Arabidopsis thaliana Plant UBX domain-containing protein 9 (PUX9)

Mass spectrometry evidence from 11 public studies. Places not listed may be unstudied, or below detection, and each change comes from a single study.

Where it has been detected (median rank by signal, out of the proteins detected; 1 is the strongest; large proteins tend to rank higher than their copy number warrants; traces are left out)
- seedling — no. 2800 of 5400 (4 studies, 1100 to 4700)
- whole plant — no. 3900 of 10000 (1 study)
- cell suspension culture — no. 2700 of 4800 (1 study)
- seed — no. 5400 of 7800 (1 study)

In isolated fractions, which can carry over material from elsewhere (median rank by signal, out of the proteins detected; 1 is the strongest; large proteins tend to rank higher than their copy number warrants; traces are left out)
- cell suspension culture, soluble fraction — no. 1600 of 6000 (1 study)

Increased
- Arabidopsis thaliana suspension cell cultures; phosphate vs phosphate-starved: 1.5x (n=4)

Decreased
- whole seedlings of Arabidopsis thaliana Col-0 grown 3 days in the dark; 72 h white light vs 0 h (etiolated): 2.2x (n=3)
- Arabidopsis thaliana plants; carbon starvation vs control with carbon, in atg5 knockout: 3.9x (n=4)
- Arabidopsis thaliana plants; carbon starvation vs control with carbon, in atg7 knockout: 2.5x (n=4)

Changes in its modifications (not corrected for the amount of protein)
- K359 ubiquitination (K-ε-GG) (Q4V3D3): 10-day-old Arabidopsis thaliana seedlings; dexamethasone (10 µM, 6 h, VND7 induction) vs mock, in VND7-VP16-GR line: 1.7x higher (n=4)
- S214 phosphorylation (Q4V3D3): Arabidopsis thaliana suspension cell cultures; phosphate vs phosphate-starved: 4.5x higher (n=4)
- S214 phosphorylation (Q4V3D3): Arabidopsis thaliana suspension cell cultures; phosphate vs phosphite: 2.3x higher (n=3)
- S224 phosphorylation (Q4V3D3): Arabidopsis thaliana suspension cell cultures; phosphate vs phosphate-starved: 3x higher (n=4)
- S224 phosphorylation (Q4V3D3): Arabidopsis thaliana suspension cell cultures; phosphate vs phosphite: 2.3x higher (n=3)